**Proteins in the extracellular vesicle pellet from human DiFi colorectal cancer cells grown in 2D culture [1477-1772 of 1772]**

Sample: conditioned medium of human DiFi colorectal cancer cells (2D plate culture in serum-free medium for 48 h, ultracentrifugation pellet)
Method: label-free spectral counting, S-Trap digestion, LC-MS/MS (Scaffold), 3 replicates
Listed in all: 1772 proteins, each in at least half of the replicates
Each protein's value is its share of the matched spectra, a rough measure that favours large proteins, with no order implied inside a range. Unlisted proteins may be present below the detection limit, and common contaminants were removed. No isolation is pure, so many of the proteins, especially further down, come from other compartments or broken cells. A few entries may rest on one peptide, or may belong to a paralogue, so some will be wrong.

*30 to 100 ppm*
symbol	description
ABCA1	Phospholipid-transporting ATPase ABCA1
ABCC1	Multidrug resistance-associated protein 1
ABR	Active breakpoint cluster region-related protein
ADA	Adenosine deaminase
ADGRG1	Adhesion G-protein coupled receptor G1
ADNP	Activity-dependent neuroprotector homeobox protein
AFDN	Afadin
AK1	Adenylate kinase isoenzyme 1
AK2	Adenylate kinase 2, mitochondrial
AKR1A1	Aldo-keto reductase family 1 member A1
ANKRD28	Serine/threonine-protein phosphatase 6 regulatory ankyrin repeat subunit A
ANLN	Anillin
ANO6	Anoctamin-6
API5	Apoptosis inhibitor 5
ARHGEF2	Rho guanine nucleotide exchange factor 2
ARL6IP1	ADP-ribosylation factor-like protein 6-interacting protein 1
ARL6IP5	PRA1 family protein 3
ARPC5	Actin-related protein 2/3 complex subunit 5
ATP6V1H	V-type proton ATPase subunit H
B4GALT1	Beta-1,4-galactosyltransferase 1
BAG5	BAG family molecular chaperone regulator 5
BAG6	Large proline-rich protein BAG6
BCAM	Basal cell adhesion molecule
BCCIP	BRCA2 and CDKN1A-interacting protein
BDH2	Dehydrogenase/reductase SDR family member 6
BRCC3	Lys-63-specific deubiquitinase BRCC36
BYSL	Bystin
BZW1	eIF5-mimic protein 2
CD47	Leukocyte surface antigen CD47
CD99	CD99 antigen
CDC16	Cell division cycle protein 16 homolog
CDC42BPB	Serine/threonine-protein kinase MRCK beta
CDHR1	Cadherin-related family member 1
CDK11B	Cyclin-dependent kinase 11B
CHID1	Chitinase domain-containing protein 1
CHMP1A	Charged multivesicular body protein 1a
CHMP1B	Charged multivesicular body protein 1b
CHMP2B	Charged multivesicular body protein 2b
CHMP3	Charged multivesicular body protein 3
CHRM3	Muscarinic acetylcholine receptor M3
CIAO1	Probable cytosolic iron-sulfur protein assembly protein CIAO1
CKAP5	Cytoskeleton-associated protein 5
CLIC4	Chloride intracellular channel protein 4
CLRN3	Clarin-3
CLSTN1	Calsyntenin-1
CMPK1	UMP-CMP kinase
CMTR1	Cap-specific mRNA (nucleoside-2'-O-)-methyltransferase 1
CNOT10	CCR4-NOT transcription complex subunit 10
CNOT7	CCR4-NOT transcription complex subunit 7
COASY	Bifunctional coenzyme A synthase
COPS7A	COP9 signalosome complex subunit 7a
COPS7B	COP9 signalosome complex subunit 7b
CPSF3	Cleavage and polyadenylation specificity factor subunit 3
CPSF6	Cleavage and polyadenylation specificity factor subunit 6
CPSF7	Cleavage and polyadenylation specificity factor subunit 7
CRK	Adapter molecule crk
CSNK1E	Casein kinase I isoform epsilon
CTNNBL1	Beta-catenin-like protein 1
CUL5	Cullin-5
DAGLB	Diacylglycerol lipase-beta
DCAF7	DDB1- and CUL4-associated factor 7
DCXR	L-xylulose reductase
DDAH1	N(G),N(G)-dimethylarginine dimethylaminohydrolase 1
DDT	D-dopachrome decarboxylase
DDX23	Probable ATP-dependent RNA helicase DDX23
DDX27	Probable ATP-dependent RNA helicase DDX27
DNAAF10	Dynein axonemal assembly factor 10
DNAAF5	Dynein axonemal assembly factor 5
DTX4	E3 ubiquitin-protein ligase DTX4
DUSP23	Dual specificity protein phosphatase 23
DYNLT3	Dynein light chain Tctex-type 3
ECM1	Extracellular matrix protein 1
EFL1	Elongation factor-like GTPase 1
EIF2AK2	Interferon-induced, double-stranded RNA-activated protein kinase
EIF4E2	Eukaryotic translation initiation factor 4E type 2
ELOC	Elongin-C
ELP3	Elongator complex protein 3
ENPP4	Bis(5'-adenosyl)-triphosphatase ENPP4
ENTPD6	Ectonucleoside triphosphate diphosphohydrolase 6
EPB41	Protein 4.1
EPHA4	Ephrin type-A receptor 4
EPN1	Epsin-1
ERBB3	Receptor tyrosine-protein kinase erbB-3
EXOC8	Exocyst complex component 8
EXOSC10	Exosome complex component 10
EXOSC2	Exosome complex component RRP4
EXOSC4	Exosome complex component RRP41
EXOSC7	Exosome complex component RRP42
EXT1	Exostosin-1
FAM98B	Protein FAM98B
FCGRT	IgG receptor FcRn large subunit p51
FGFBP1	Fibroblast growth factor-binding protein 1
FKBP1A	Peptidyl-prolyl cis-trans isomerase FKBP1A
FLAD1	FAD synthase
FLOT2	Flotillin-2
FN1	Fibronectin
FNTA	Protein farnesyltransferase/geranylgeranyltransferase type-1 subunit alpha
FOLR1	Folate receptor alpha
FSCN1	Fascin
FTH1	Ferritin heavy chain
G3BP2	Ras GTPase-activating protein-binding protein 2
GALK2	N-acetylgalactosamine kinase
GALNT12	Polypeptide N-acetylgalactosaminyltransferase 12
GDF15	Growth/differentiation factor 15
GID8	Glucose-induced degradation protein 8 homolog
GIT1	ARF GTPase-activating protein GIT1
GNPNAT1	Glucosamine 6-phosphate N-acetyltransferase
GPR107	Protein GPR107
GRN	Progranulin
H1-0	Histone H1.0
H1-10	Histone H1.10
H3-7	Histone H3-7
HAT1	Histone acetyltransferase type B catalytic subunit
HGS	Hepatocyte growth factor-regulated tyrosine kinase substrate
HNRNPA2B1	Heterogeneous nuclear ribonucleoproteins A2/B1
HNRNPM	Heterogeneous nuclear ribonucleoprotein M
HPCAL1	Hippocalcin-like protein 1
HSPBP1	Hsp70-binding protein 1
IHH	Indian hedgehog protein
ILDR1	Immunoglobulin-like domain-containing receptor 1
INPP4B	Inositol polyphosphate 4-phosphatase type II
INPPL1	Phosphatidylinositol 3,4,5-trisphosphate 5-phosphatase 2
INTS13	Integrator complex subunit 13
JAK1	Tyrosine-protein kinase JAK1
JMJD7	Bifunctional peptidase and (3S)-lysyl hydroxylase JMJD7
KCMF1	E3 ubiquitin-protein ligase KCMF1
KCNN4	Intermediate conductance calcium-activated potassium channel protein 4
KIAA0040	Uncharacterized protein KIAA0040
KRT20	Keratin, type I cytoskeletal 20
LDLR	Low-density lipoprotein receptor
LIPA	Lysosomal acid lipase/cholesteryl ester hydrolase
LNPEP	Leucyl-cystinyl aminopeptidase
LNX2	Ligand of Numb protein X 2
LRCH1	Leucine-rich repeat and calponin homology domain-containing protein 1
LRP1	Prolow-density lipoprotein receptor-related protein 1
LRRC47	Leucine-rich repeat-containing protein 47
LSAMP	Limbic system-associated membrane protein
LSM4	U6 snRNA-associated Sm-like protein LSm4
LTBP1	Latent-transforming growth factor beta-binding protein 1
MACROD1	ADP-ribose glycohydrolase MACROD1
MAGOH	Protein mago nashi homolog
MAN1B1	Endoplasmic reticulum mannosyl-oligosaccharide 1,2-alpha-mannosidase
MAP2K1	Dual specificity mitogen-activated protein kinase kinase 1
MAP2K3	Dual specificity mitogen-activated protein kinase kinase 3
MAPK14	Mitogen-activated protein kinase 14
ME2	NAD-dependent malic enzyme, mitochondrial
MEAK7	MTOR-associated protein MEAK7
MED24	Mediator of RNA polymerase II transcription subunit 24
METTL1	tRNA (guanine-N(7)-)-methyltransferase
MGAM2	Probable maltase-glucoamylase 2
MGAT4B	Alpha-1,3-mannosyl-glycoprotein 4-beta-N-acetylglucosaminyltransferase B
MGAT5	Alpha-1,6-mannosylglycoprotein 6-beta-N-acetylglucosaminyltransferase A
MIF	Macrophage migration inhibitory factor
MOB1A	MOB kinase activator 1A
MSH6	DNA mismatch repair protein Msh6
MTOR	Serine/threonine-protein kinase mTOR
MYO15B	Unconventional myosin-XVB
NAA50	N-alpha-acetyltransferase 50
NACA	Nascent polypeptide-associated complex subunit alpha, muscle-specific form
NADSYN1	Glutamine-dependent NAD(+) synthetase
NAGLU	Alpha-N-acetylglucosaminidase
NAP1L1	Nucleosome assembly protein 1-like 1
NDRG3	Protein NDRG3
NEDD8	Ubiquitin-like protein NEDD8
NELFCD	Negative elongation factor C/D
NID1	Nidogen-1
NIP7	60S ribosome subunit biogenesis protein NIP7 homolog
NIPSNAP1	Protein NipSnap homolog 1
NOTCH2	Neurogenic locus notch homolog protein 2
NPTN	Neuroplastin
NRP2	Neuropilin-2
NT5C2	Cytosolic purine 5'-nucleotidase
NUDC	Nuclear migration protein nudC
NUDT2	Bis(5'-nucleosyl)-tetraphosphatase [asymmetrical]
NUDT21	Cleavage and polyadenylation specificity factor subunit 5
NUP43	Nucleoporin Nup43
NUTF2	Nuclear transport factor 2
OXSR1	Serine/threonine-protein kinase OSR1
PALD1	Paladin
PARP9	Protein mono-ADP-ribosyltransferase PARP9
PBDC1	Protein PBDC1
PCDH1	Protocadherin-1
PDCD10	Programmed cell death protein 10
PDE12	2',5'-phosphodiesterase 12
PERP	p53 apoptosis effector related to PMP-22
PES1	Pescadillo homolog
PHF5A	PHD finger-like domain-containing protein 5A
PHLDA1	Pleckstrin homology-like domain family A member 1
PHLDA2	Pleckstrin homology-like domain family A member 2
PHPT1	14 kDa phosphohistidine phosphatase
PIK3R1	Phosphatidylinositol 3-kinase regulatory subunit alpha
PLCD3	1-phosphatidylinositol 4,5-bisphosphate phosphodiesterase delta-3
PLEKHA4	Pleckstrin homology domain-containing family A member 4
PLRG1	Pleiotropic regulator 1
PMM2	Phosphomannomutase 2
POLA1	DNA polymerase alpha catalytic subunit
POLR1D	DNA-directed RNA polymerases I and III subunit RPAC2
POLR2H	DNA-directed RNA polymerases I, II, and III subunit RPABC3
POP4	Ribonuclease P protein subunit p29
PPIH	Peptidyl-prolyl cis-trans isomerase H
PPP2R5A	Serine/threonine-protein phosphatase 2A 56 kDa regulatory subunit alpha isoform
PPP2R5E	Serine/threonine-protein phosphatase 2A 56 kDa regulatory subunit epsilon isoform
PRCP	Lysosomal Pro-X carboxypeptidase
PRIM2	DNA primase large subunit
PRKAR1A	cAMP-dependent protein kinase type I-alpha regulatory subunit
PRSS33	Serine protease 33
PRSS8	Prostasin
PSMD4	26S proteasome non-ATPase regulatory subunit 4
PSMG1	Proteasome assembly chaperone 1
PSMG2	Proteasome assembly chaperone 2
PSTPIP2	Proline-serine-threonine phosphatase-interacting protein 2
PTP4A1	Protein tyrosine phosphatase type IVA 1
PTP4A2	Protein tyrosine phosphatase type IVA 2
PTPN12	Tyrosine-protein phosphatase non-receptor type 12
PTPN23	Tyrosine-protein phosphatase non-receptor type 23
PUM3	Pumilio homolog 3
PVR	Poliovirus receptor
QTRT2	Queuine tRNA-ribosyltransferase accessory subunit 2
RAB21	Ras-related protein Rab-21
RAB9A	Ras-related protein Rab-9A
RANBP2	E3 SUMO-protein ligase RanBP2
RBBP5	Retinoblastoma-binding protein 5
RBM39	RNA-binding protein 39
RBX1	E3 ubiquitin-protein ligase RBX1
REEP5	Receptor expression-enhancing protein 5
RFC2	Replication factor C subunit 2
RFK	Riboflavin kinase
RHEB	GTP-binding protein Rheb
RNASE1	Ribonuclease pancreatic
RNF123	E3 ubiquitin-protein ligase RNF123
RNH1	Ribonuclease inhibitor
RPA3	Replication protein A 14 kDa subunit
RPL26	Large ribosomal subunit protein uL24
RPL29	Large ribosomal subunit protein eL29
RPL35	Large ribosomal subunit protein uL29
RPL36A	Large ribosomal subunit protein eL42
RPRD1B	Regulation of nuclear pre-mRNA domain-containing protein 1B
RPS26P11	Putative ribosomal protein eS26-like
RPS28	Small ribosomal subunit protein eS28
RRAGC	Ras-related GTP-binding protein C
RRM2	Ribonucleoside-diphosphate reductase subunit M2
S100A16	Protein S100-A16
SART3	Spliceosome associated factor 3, U4/U6 recycling protein
SCAMP4	Secretory carrier-associated membrane protein 4
SERINC2	Serine incorporator 2
SERINC3	Serine incorporator 3
SET	Protein SET
SHB	SH2 domain-containing adapter protein B
SKIC3	Superkiller complex protein 3
SLC29A2	Equilibrative nucleoside transporter 2
SLC35B2	Adenosine 3'-phospho 5'-phosphosulfate transporter 1
SLC43A1	Large neutral amino acids transporter small subunit 3
SLCO4A1	Solute carrier organic anion transporter family member 4A1
SMARCC2	SWI/SNF complex subunit SMARCC2
SMCHD1	Structural maintenance of chromosomes flexible hinge domain-containing protein 1
SNRPF	Small nuclear ribonucleoprotein F
SNRPGP15	Putative small nuclear ribonucleoprotein G-like protein 15
SOD3	Extracellular superoxide dismutase [Cu-Zn]
SPAST	Spastin
SRP9	Signal recognition particle 9 kDa protein
ST13	Hsc70-interacting protein
ST6GAL1	Beta-galactoside alpha-2,6-sialyltransferase 1
STK38	Serine/threonine-protein kinase 38
TAF5L	TAF5-like RNA polymerase II p300/CBP-associated factor-associated factor 65 kDa subunit 5L
TAF6L	TAF6-like RNA polymerase II p300/CBP-associated factor-associated factor 65 kDa subunit 6L
TARDBP	TAR DNA-binding protein 43
TBCB	Tubulin-folding cofactor B
TES	Testin
TGOLN2	Trans-Golgi network integral membrane protein 2
THAP12	52 kDa repressor of the inhibitor of the protein kinase
TMED4	Transmembrane emp24 domain-containing protein 4
TMEM63A	Mechanosensitive cation channel TMEM63A
TNFSF13	Tumor necrosis factor ligand superfamily member 13
TPM1	Tropomyosin alpha-1 chain
TRAF2	TNF receptor-associated factor 2
TRIM21	E3 ubiquitin-protein ligase TRIM21
TRIP13	Pachytene checkpoint protein 2 homolog
TRIP6	Thyroid receptor-interacting protein 6
TRNT1	CCA tRNA nucleotidyltransferase 1, mitochondrial
TTC38	Tetratricopeptide repeat protein 38
UBE2V1	Ubiquitin-conjugating enzyme E2 variant 1
UBE3A	Ubiquitin-protein ligase E3A
UBE4A	Ubiquitin conjugation factor E4 A
UROD	Uroporphyrinogen decarboxylase
USP39	Ubiquitin carboxyl-terminal hydrolase 39
USP4	Ubiquitin carboxyl-terminal hydrolase 4
UTP20	Small subunit processome component 20 homolog
VAMP3	Vesicle-associated membrane protein 3
VAMP8	Vesicle-associated membrane protein 8
VPS45	Vacuolar protein sorting-associated protein 45
WASF2	Actin-binding protein WASF2
WDR3	WD repeat-containing protein 3
WDR43	WD repeat-containing protein 43
WNT11	Protein Wnt-11
XAB2	Pre-mRNA-splicing factor SYF1
ZW10	Centromere/kinetochore protein zw10 homolog